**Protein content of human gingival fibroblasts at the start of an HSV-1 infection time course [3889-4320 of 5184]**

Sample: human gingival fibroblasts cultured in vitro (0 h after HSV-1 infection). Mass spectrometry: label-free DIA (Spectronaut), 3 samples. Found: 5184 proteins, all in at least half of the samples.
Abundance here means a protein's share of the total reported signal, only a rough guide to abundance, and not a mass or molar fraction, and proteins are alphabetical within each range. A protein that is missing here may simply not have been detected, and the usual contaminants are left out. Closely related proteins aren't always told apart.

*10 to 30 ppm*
A0A087WZ62 (Mannosyltransferase); A0A0B5HR54 (Serine/threonine-protein kinase receptor); A0A140VKF9 (Enoyl-CoA hydratase domain-containing protein 3, mitochondrial); A0A1U9X7H2 (Complement factor B); A0A1U9X7X4 (Heat shock 70 kDa protein 1-like); A0A1U9X8P6 (Tripartite motif-containing protein 26); A0A384NYH9 (Alpha-mannosidase); A0A384P5M7 (Tudor domain-containing protein 7); A0A455I2N7 (Membrane-associated guanylate kinase, WW and PDZ domain-containing protein 1); A0A8E7SLS1 (6-pyruvoyl tetrahydrobiopterin synthase); A8K0K1 (cDNA FLJ76996); A8K0Q1 (E3 ubiquitin-protein ligase RNF126); A8K1T7 (Cytochrome P450); A8K201 (RRP15-like protein); A8K273 (cDNA FLJ75534); A8K2E3 (Leptin receptor); A8K3S0 (Replication factor C subunit 5); A8K3Y5 (Cell growth-regulating nucleolar protein); A8K545 (Rab proteins geranylgeranyltransferase component A); A8K575 (StAR-related lipid transfer protein 7, mitochondrial); A8K5M7 (cDNA FLJ76303, highly similar to Homo sapiens armadillo repeat containing, X-linked 2 (ARMCX2), mRNA); A8K5N3 (Palmitoyltransferase); A8K5Q1 (RNA methyltransferase).
A8K5Y2 (Amphiphysin); A8K719 (Core-binding factor subunit beta); A8K7F2 (Reticulon); A8K8U3 (Calcium-transporting ATPase); A8K905 (Nucleolar complex protein 3 homolog); A8KA75 (Phosphatidylinositol-4,5-bisphosphate 3-kinase); A8KA76 (RNA helicase); A8KAH1 (Phosphatidylserine synthase); ABCD1 (ATP-binding cassette sub-family D member 1); ABI2 (Abl interactor 2); ABLIM3 (Actin binding LIM protein family member 3); ACOT8 (Acyl-coenzyme A thioesterase 8); ACYP2 (Acylphosphatase-2); AFG2B (ATPase family gene 2 protein homolog B); AKAP8 (A-kinase anchoring protein 8); AKT1S1 (Proline-rich AKT1 substrate 1); ALDH1A1 (Aldehyde dehydrogenase 1A1); ALG3 (Dol-P-Man:Man(5)GlcNAc(2)-PP-Dol alpha-1,3-mannosyltransferase); ALKBH5 (RNA demethylase ALKBH5); ANK1 (Ankyrin-1); ANK2 (Ankyrin 2); ANKMY2 (Ankyrin repeat and MYND domain-containing protein 2); ANKRD17 (Ankyrin repeat domain-containing protein 17).
ANKRD28 (Serine/threonine-protein phosphatase 6 regulatory ankyrin repeat subunit A); APOBEC3F (single-stranded DNA cytosine deaminase); ARAF (Serine/threonine-protein kinase A-Raf); ARFIP2 (ADP ribosylation factor interacting protein 2); ARHGEF11 (Rho guanine nucleotide exchange factor 11); ARID1B (AT-rich interaction domain 1B); ARL4C (ADP-ribosylation factor-like protein 4C); ARMH3 (Armadillo-like helical domain-containing protein 3); ARRDC1 (Arrestin domain containing 1); ASAP2 (Arf-GAP with SH3 domain, ANK repeat and PH domain-containing protein 2); ATE1 (Arginyl-tRNA--protein transferase 1); ATG5 (Autophagy protein 5); ATL2 (Atlastin GTPase 2); AVEN (Cell death regulator Aven); B0AZU2 (cDNA FLJ55491); B2R8N1 (COP9 signalosome complex subunit 8); B2R9B8 (Zinc finger C2HC domain-containing protein 1A); B2R9K4 (Platelet-activating factor acetylhydrolase); B2R9L6 (Cyclin-dependent kinase 9); B2RAA8 (Acyl-CoA-binding domain-containing protein 6); B2RAT6 (Galactose-1-phosphate uridylyltransferase); B2RAU8 (cDNA, FLJ95131, highly similar to Homo sapiens nucleolar and coiled-body phosphoprotein 1 (NOLC1), mRNA); B2RAW8 (cDNA, FLJ95164, highly similar to Homo sapiens SEC14-like 2 (S. cerevisiae) (SEC14L2), mRNA).
B2RBM8 (Activity-dependent neuroprotector homeobox protein); B2RCZ4 (Protein kinase C); B2RDE0 (Propionyl-CoA carboxylase alpha chain, mitochondrial); B3GAT3 (Galactosylgalactosylxylosylprotein 3-beta-glucuronosyltransferase 3); B3KM26 (Alpha-methylacyl-CoA racemase); B3KN09 (Nuclease EXOG, mitochondrial); B3KNF9 (Nischarin); B3KP18 (RAD50-interacting protein 1); B3KQZ4 (cDNA FLJ33327 fis, clone BNGH42009025, weakly similar to Homo sapiens t-complex 11(TCP11), mRNA); B3KRR4 (Peptidyl-prolyl cis-trans isomerase); B3KS69 (AMSH-like protease); B3KTB6 (cDNA FLJ38014 fis, clone CTONG2012607); B3KUH0 (Charged multivesicular body protein 7); B3KUJ5 (Histone deacetylase); B3KUZ5 (Cdc42 effector protein 2); B3KVU6 (D-glutamate cyclase, mitochondrial); B3KW52 (cDNA FLJ42145 fis, clone TESTI4000228, highly similar to Mus musculus ubiquitin family domain containing 1 (Ubfd1), mRNA); B3KX20 (Leiomodin-1); B4DF79 (cDNA FLJ60462, highly similar to 3-keto-steroid reductase); B4DFW1 (CCN family member 3); B4DG59 (cDNA FLJ60105, highly similar to Protein RUFY3); B4DGE7 (GATOR2 complex protein MIOS); B4DGN9 (Protein-serine/threonine kinase).
B4DIB1 (Integral membrane protein 2); B4DJB3 (cDNA FLJ55979, highly similar to Homo sapiens AE binding protein 1 (AEBP1), mRNA); B4DKJ9 (cDNA FLJ60639, highly similar to Mps one binder kinase activator-like 2); B4DKM0 (Large ribosomal subunit protein uL3m); B4DNT7 (Macrosialin); B4DQG8 (DNA methyltransferase 1-associated protein 1); B4DQM6 (cDNA FLJ55563, highly similar to Homo sapiens G1 to S phase transition 2 (GSPT2), mRNA); B4DRC8 (NHL repeat-containing protein 3); B4DRL4 (B2 bradykinin receptor); B4DT46 (Cytochrome b-245 light chain); B4DTB9 (Medium-chain acyl-CoA ligase ACSF2, mitochondrial); B4DUI2 (cDNA FLJ61415, highly similar to Protein kinase C and casein kinase substratein neurons protein 3); B4DWX9 (Monocarboxylate transporter 2); B4DXB6 (cDNA FLJ58335, highly similar to GPI transamidase component PIG-U); B4E086 (Kinetochore protein Spc24); B4E1M9 (cDNA FLJ54992, highly similar to TOM1-like 1 protein); B4E2M1 (cDNA FLJ58478, highly similar to Glypican-6); B4E3Q1 (Calsyntenin-1); B7Z284 (DNA-directed RNA polymerase); B7Z297 (cDNA FLJ50488, highly similar to Homo sapiens angel homolog 2 (Drosophila) (ANGEL2), mRNA); B7Z2T7 (non-specific serine/threonine protein kinase); B7Z322 (cDNA FLJ52146, highly similar to Grancalcin); B7Z4J7 (Gephyrin).
B7Z4V9 (cDNA FLJ57541, highly similar to Skeletal muscle and kidney-enriched inositol phosphatase); B7Z6G7 (Tryptophan--tRNA ligase); BCAS2 (Pre-mRNA-splicing factor SPF27); BCCIP (BRCA2 and CDKN1A-interacting protein); BCKDHB (2-oxoisovalerate dehydrogenase subunit beta, mitochondrial); BDH1 (D-beta-hydroxybutyrate dehydrogenase, mitochondrial); BLOC1S3 (Biogenesis of lysosome-related organelles complex 1 subunit 3); BLOC1S4 (Biogenesis of lysosome-related organelles complex 1 subunit 4); BLOC1S5 (Biogenesis of lysosome-related organelles complex 1 subunit 5); BMP2K (BMP-2-inducible protein kinase); BRAT1 (Integrator complex assembly factor BRAT1); BRD4 (Bromodomain-containing protein 4); BST1 (ADP-ribosyl cyclase/cyclic ADP-ribose hydrolase); BTBD2 (BTB/POZ domain-containing protein 2); BTN2A1 (Butyrophilin subfamily 2 member A1); BUD31 (Protein BUD31 homolog); C1orf21 (Uncharacterized protein C1orf21); CAMSAP2 (Calmodulin-regulated spectrin-associated protein 2); CASP6 (Caspase 6); CAV2 (Caveolin-2); CBX5 (Chromobox protein homolog 5); CCDC43 (Coiled-coil domain-containing protein 43); CCNDBP1 (Cyclin D1 binding protein 1).
CCNH (Cyclin-H); CCNK (Cyclin-K); CCPG1 (Cell cycle progression protein 1); CD99L2 (CD99 antigen-like protein 2); CDC23 (Cell division cycle protein 23 homolog); CENPB (Major centromere autoantigen B); CEP41 (Centrosomal protein of 41 kDa); CHODL (Chondrolectin); CHUK (Inhibitor of nuclear factor kappa-B kinase subunit alpha); CLEC2B (C-type lectin domain family 2 member B); COG8 (Conserved oligomeric Golgi complex subunit 8); COPRS (Coordinator of PRMT5 and differentiation stimulator); CPN1 (Carboxypeptidase N catalytic chain); CRADD (Death domain-containing protein CRADD); CREB1 (Cyclic AMP-responsive element-binding protein 1); CRIM1 (Cysteine-rich motor neuron 1 protein); CRLF3 (Cytokine receptor-like factor 3); CSTF1 (Cleavage stimulation factor subunit 1); CWC27 (Spliceosome-associated protein CWC27 homolog); CYB5B (Cytochrome b5 type B); DCAF6 (DDB1- and CUL4-associated factor 6); DCUN1D3 (DCN1-like protein 3); DDI2 (Protein DDI1 homolog 2).
DDX41 (RNA helicase); DHODH (Dihydroorotate dehydrogenase (quinone), mitochondrial); DHRSX (Polyprenol dehydrogenase); DHX57 (Putative ATP-dependent RNA helicase DHX57); DIPK2A (Divergent protein kinase domain 2A); DLGAP4 (DLG associated protein 4); DMXL2 (Dmx like 2); DNAJB14 (DnaJ homolog subfamily B member 14); DNAJC1 (DNAJC1 protein); DNAJC6 (Auxilin); DOCK11 (Dedicator of cytokinesis 11); DOCK9 (Dedicator of cytokinesis 9); DPH5 (Diphthine methyl ester synthase); EEFSEC (Selenocysteine-specific elongation factor); EHBP1L1 (EH domain-binding protein 1-like protein 1); EHHADH (Peroxisomal bifunctional enzyme); EI24 (Etoposide-induced protein 2.4 homolog); EIF4E2 (Eukaryotic translation initiation factor 4E type 2); EML3 (Echinoderm microtubule-associated protein-like 3); ENDOD1 (Endonuclease domain-containing 1 protein); EP300 (Histone acetyltransferase); EPB41 (Protein 4.1); EPB41L5 (Band 4.1-like protein 5).
EPSTI1 (Epithelial-stromal interaction protein 1); ERGIC2 (Endoplasmic reticulum-Golgi intermediate compartment protein 2); ERMP1 (Endoplasmic reticulum metallopeptidase 1); EVA1A (Eva-1 homolog A, regulator of programmed cell death); EXD2 (Exonuclease 3'-5' domain-containing protein 2); EXOSC1 (Exosome component 1); EXOSC8 (Exosome complex component RRP43); EXT2 (Exostosin glycosyltransferase 2); FAM177A1 (Protein FAM177A1); FAS (Tumor necrosis factor receptor superfamily member 6); FASTKD5 (FAST kinase domain-containing protein 5, mitochondrial); FAT1 (Protocadherin Fat 1); FBXO6 (F-box only protein 6); FCHSD1 (F-BAR and double SH3 domains protein 1); FDX1 (Adrenodoxin, mitochondrial); FEZ2 (Fasciculation and elongation protein zeta 2); FLCN (Folliculin); FMNL1 (FMNL1 protein); FMNL3 (Formin-like protein 3); FNBP1 (Formin binding protein 1); FTO (Alpha-ketoglutarate-dependent dioxygenase FTO); FUT8 (Fucosyltransferase 8); GALK2 (N-acetylgalactosamine kinase).
GALNT1 (Polypeptide N-acetylgalactosaminyltransferase); GATC (Glutamyl-tRNA(Gln) amidotransferase subunit C, mitochondrial); GBP5 (Guanylate-binding protein 5); GGA1 (ADP-ribosylation factor-binding protein GGA1); GID8 (Glucose-induced degradation protein 8 homolog); GLIPR1 (Glioma pathogenesis-related protein 1); GNB1L (Guanine nucleotide-binding protein subunit beta-like protein 1); GPAT4 (Glycerol-3-phosphate acyltransferase 4); GPX7 (Glutathione peroxidase 7); GSN (Macrophage-capping protein); GTF2A1 (General transcription factor IIA subunit 1); H1-2 (Histone H1.2); HACD2 (Very-long-chain (3R)-3-hydroxyacyl-CoA dehydratase 2); HACL1 (2-hydroxyacyl-CoA lyase 1); hCG_32740 (HCG32740, isoform CRA_b); HIKESHI (Protein Hikeshi); HPF1 (Histone PARylation factor 1); HS2ST1 (Heparan sulfate 2-O-sulfotransferase 1); IGF1R (Tyrosine-protein kinase receptor); IP6K1 (Inositol hexakisphosphate kinase 1); IPO8 (Importin-8); IRF9 (Interferon regulatory factor 9); IRS2 (Insulin receptor substrate 2).
ISY1 (Pre-mRNA-splicing factor ISY1 homolog); KANK1 (KN motif and ankyrin repeat domains 1); KIAA1068 (NudC domain-containing protein 3); KIDINS220 (Kinase D-interacting substrate of 220 kDa); LARP6 (La-related protein 6); LHFPL6 (LHFPL tetraspan subfamily member 6 protein); LOC392745 (Similar to Six transmembrane epithelial antigen of prostate); LPCAT2 (Lysophosphatidylcholine acyltransferase 2); LPCAT3 (Lysophospholipid acyltransferase 5); LPIN1 (Phosphatidate phosphatase LPIN1); LRCH4 (Leucine-rich repeat and calponin homology domain-containing protein 4); LSM14A (Protein LSM14 homolog A); LYRM7 (Complex III assembly factor LYRM7); MAD1L1 (MAD1 mitotic arrest deficient-like 1 (Yeast)); MAFF (Transcription factor MafF); MAN1B1 (alpha-1,2-Mannosidase); MAPKAPK2 (MAP kinase-activated protein kinase 2); MARK3 (Non-specific serine/threonine protein kinase); MCUB (Calcium uniporter regulatory subunit MCUb, mitochondrial); MED27 (Mediator of RNA polymerase II transcription subunit 27); MFF (Mitochondrial fission factor); MICAL3 ([F-actin]-monooxygenase MICAL3); MIF4GD (MIF4G domain-containing protein).
MINDY3 (Ubiquitin carboxyl-terminal hydrolase MINDY-3); MKRN2 (E3 ubiquitin-protein ligase makorin-2); MLKL (Mixed lineage kinase domain-like protein); MOCS2 (Molybdopterin synthase catalytic subunit); MPI (Mannose-6-phosphate isomerase); MRPL28 (Large ribosomal subunit protein bL28m); MRPL35 (Large ribosomal subunit protein bL35m); MRPL50 (Large ribosomal subunit protein mL50); MRPS16 (Small ribosomal subunit protein bS16m); MRPS33 (Small ribosomal subunit protein mS33); MRPS35 (Small ribosomal subunit protein mS35); MSTO1 (Protein misato homolog 1); MTHFS (5-formyltetrahydrofolate cyclo-ligase); MTIF2 (Translation initiation factor IF-2, mitochondrial); MTPAP (Poly(A) RNA polymerase, mitochondrial); NAA16 (N-alpha-acetyltransferase 16, NatA auxiliary subunit); NAA20 (N-alpha-acetyltransferase 20); NAA30 (N-alpha-acetyltransferase 30); NADSYN1 (Glutamine-dependent NAD(+) synthetase); NDC80 (Kinetochore protein NDC80 homolog); NDUFA7 (NADH dehydrogenase [ubiquinone] 1 alpha subcomplex subunit 7); NELFB (Negative elongation factor B); NHP2 (Ribonucloprotein).
NME3 (Nucleoside diphosphate kinase 3); NMRAL1 (NmrA-like family domain-containing protein 1); NOL9 (Polynucleotide 5'-hydroxyl-kinase NOL9); NRBP2 (Nuclear receptor-binding protein 2); NRP2 (Neuropilin); OARD1 (Chromosome 6 open reading frame 130, isoform CRA_a); OASL (2'-5'-oligoadenylate synthase-like protein); OCIAD2 (OCIA domain-containing protein 2); OLFML3 (Olfactomedin-like protein 3); OSBPL11 (Oxysterol-binding protein-related protein 11); OSBPL2 (Oxysterol binding protein like 2); OTUD6B (Ubiquitinyl hydrolase 1); OXR1 (Oxidation resistance protein 1); PAK1 (Serine/threonine-protein kinase PAK 1); PAK1IP1 (p21-activated protein kinase-interacting protein 1); PARVB (Parvin beta); PDPK1 (3-phosphoinositide-dependent protein kinase 1); PDXP (Chronophin); PDZRN3 (E3 ubiquitin-protein ligase PDZRN3); PHKB (Phosphorylase b kinase regulatory subunit); PIP5K1A (Phosphatidylinositol-4-phosphate 5-kinase type 1 alpha); PLA2G15 (Lysosomal phospholipase A and acyltransferase); PLAUR (Urokinase plasminogen activator surface receptor).
PLIN2 (Perilipin-2); PLRG1 (Pleiotropic regulator 1); PNO1 (RNA-binding protein PNO1); POLD2 (DNA polymerase delta subunit 2); POLR2D (DNA-directed RNA polymerase II subunit RPB4); POLR2G (DNA-directed RNA polymerase II subunit RPB7); POLR2M (DNA-directed RNA polymerase II subunit GRINL1A); PPP1R8 (Nuclear inhibitor of protein phosphatase 1); PPP3CB (Serine/threonine-protein phosphatase 2B catalytic subunit beta isoform); PPP4R2 (Serine/threonine-protein phosphatase 4 regulatory subunit 2); PPP6R2 (Serine/threonine-protein phosphatase 6 regulatory subunit 2); PPWD1 (Peptidylprolyl isomerase domain and WD repeat-containing protein 1); PRORP (Mitochondrial ribonuclease P catalytic subunit); PSD3 (Pleckstrin and Sec7 domain containing 3); PSG5 (Pregnancy specific beta-1-glycoprotein 5); PTP4A1 (protein-tyrosine-phosphatase); PTPRG (Receptor-type tyrosine-protein phosphatase gamma); PUM2 (Pumilio RNA binding family member 2); PWP2 (Periodic tryptophan protein 2 homolog); PYROXD2 (Pyridine nucleotide-disulfide oxidoreductase domain-containing protein 2); Q2VIN3 (RBM1); Q53EW4 (Myotubularin-related protein 9); Q53F02 (Cleavage and polyadenylation specificity factor subunit 3).
Q53GP8 (Docking protein 1); RAB11FIP5 (Rab11 family-interacting protein 5); RAB24 (RAB24, member RAS oncogene family); RAB7B (Ras-related protein Rab-7b); RAP2C (Ras-related protein Rap-2c); RAPGEF2 (Rap guanine nucleotide exchange factor 2); RBM5 (RNA-binding protein 5); RCL1 (RNA 3'-terminal phosphate cyclase-like protein); RGS10 (Regulator of G-protein signaling 10); RHBDD1 (Rhomboid-related protein 4); RIOK3 (Serine/threonine-protein kinase RIO3); RMDN2 (Regulator of microtubule dynamics protein 2); RNF170 (E3 ubiquitin-protein ligase RNF170); RNF20 (E3 ubiquitin-protein ligase BRE1A); RNF40 (E3 ubiquitin protein ligase); RPE (Ribulose-phosphate 3-epimerase); RPP38 (Ribonuclease P protein subunit p38); SAMD4A (Protein Smaug homolog 1); SCRN3 (Secernin-3); SDF2 (Stromal cell-derived factor 2); SECTM (Protein K-12); SEH1L (Nucleoporin SEH1); SENP3 (Sentrin-specific protease 3).
SF3B5 (Splicing factor 3B subunit 5); SFT2D3 (Vesicle transport protein SFT2C); SGPL1 (Sphingosine-1-phosphate lyase 1); SHFL (Shiftless antiviral inhibitor of ribosomal frameshifting protein); SIAE (Sialate O-acetylesterase); SIPA1L1 (SIPA1L1 protein); SLC22A4 (Solute carrier family 22 member 4); SLC4A2 (Anion exchange protein 2); SLC5A3 (Sodium/myo-inositol cotransporter); SMARCA1 (SNF2 related chromatin remodeling ATPase 1); SMARCE1 (SWI/SNF-related matrix-associated actin-dependent regulator of chromatin subfamily E member 1); SMNDC1 (Survival of motor neuron-related-splicing factor 30); SMYD5 (Protein-lysine N-trimethyltransferase SMYD5); SNX21 (Sorting nexin family member 21); SNX30 (Sorting nexin-30); SP110 (SP110 nuclear body protein); SPAG7 (Sperm associated antigen 7); SPC25 (Kinetochore protein Spc25); STEAP2 (STEAP2 metalloreductase); STK26 (non-specific serine/threonine protein kinase); STK3 (Serine/threonine-protein kinase 3); STON2 (Stonin-2); SYNM (Synemin).
TAOK2 (Serine/threonine-protein kinase TAO2); TBC1D10B (TBC1 domain family member 10B); TBC1D24 (TBC1 domain family member 24); TBC1D2B (TBC1 domain family member 2B); TCAF2 (TRPM8 channel-associated factor 2); TEAD1 (TEA domain transcription factor 1); TEC (Tyrosine-protein kinase Tec); TFCP2 (Alpha-globin transcription factor CP2); TFE3 (Transcription factor E3); TGFBR2 (TGF-beta receptor type-2); TGOLN2 (Trans-golgi network protein 2); THBS3 (Thrombospondin-3); THOC1 (THO complex subunit 1); THOC5 (THO complex subunit 5); THOC6 (THO complex subunit 6); THYN1 (Thymocyte nuclear protein 1); TIMM21 (Mitochondrial import inner membrane translocase subunit Tim21); TIMMDC1 (Complex I assembly factor TIMMDC1, mitochondrial); TLCD3A (TLC domain-containing protein 3A); TMEM70 (Alternative protein TMEM70); TNFAIP6 (Tumor necrosis factor-inducible gene 6 protein); TOP2A (DNA topoisomerase 2-alpha); TRABD (TraB domain containing).
TRAF6 (TNF receptor-associated factor 6); TRAPPC13 (Trafficking protein particle complex subunit 13); TRIM5 (RING-type E3 ubiquitin transferase); TRMT5 (tRNA (guanine(37)-N(1))-methyltransferase); TRMT6 (tRNA (adenine(58)-N(1))-methyltransferase non-catalytic subunit TRM6); TRMT61A (tRNA (adenine(58)-N(1))-methyltransferase catalytic subunit TRMT61A); TSC1 (TSC complex subunit 1); TSC2 (Tuberin); TSPAN9 (Tetraspanin-9); TTC27 (Tetratricopeptide repeat protein 27); TTC28 (Tetratricopeptide repeat protein 28); TTC38 (Tetratricopeptide repeat protein 38); TTC39B (Tetratricopeptide repeat protein 39B); TTC4 (Tetratricopeptide repeat protein 4); TTL (Tubulin--tyrosine ligase); TTYH3 (Protein tweety homolog 3); TXNL4A (Thioredoxin like 4A); UBIAD1 (UbiA prenyltransferase domain-containing protein 1); UBL7 (Ubiquitin-like protein 7); UBR1 (E3 ubiquitin-protein ligase UBR1); URCC5 (URCC5); USP11 (Ubiquitin carboxyl-terminal hydrolase); USP12 (Ubiquitin carboxyl-terminal hydrolase 12).
USP16 (Ubiquitin carboxyl-terminal hydrolase 16); USP32 (Ubiquitin carboxyl-terminal hydrolase 32); VEZT (Vezatin); VIRMA (Protein virilizer homolog); VTI1A (Vesicle transport through interaction with t-SNAREs homolog 1A); WDFY2 (WD repeat and FYVE domain-containing protein 2); WDR48 (WD repeat-containing protein 48); WDR81 (WD repeat-containing protein 81); WTAP (Pre-mRNA-splicing regulator WTAP); WWTR1 (WW domain containing transcription regulator 1); XXYLT1 (Xyloside xylosyltransferase 1); YIF1A (Protein YIF1); YTHDF1 (YTH domain-containing family protein 1); ZDHHC3 (Palmitoyltransferase); ZNF428 (Zinc finger protein 428); ZNF579 (Zinc finger protein 579); ZNF622 (Cytoplasmic 60S subunit biogenesis factor ZNF622); ZSWIM8 (Zinc finger SWIM domain-containing protein 8).